Title: Macaca mulatta LOC114669773 (Alpha-amylase)

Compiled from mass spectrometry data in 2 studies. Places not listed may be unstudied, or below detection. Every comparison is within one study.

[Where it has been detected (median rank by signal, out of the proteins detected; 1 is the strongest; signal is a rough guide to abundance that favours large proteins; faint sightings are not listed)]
• seminal plasma  rank 540 of 1600 (1 study)
• stomach  rank 3300 of 6600 (1 study)
• carotid artery  rank 2700 of 4500 (1 study)
• cecum  rank 4000 of 6500 (1 study)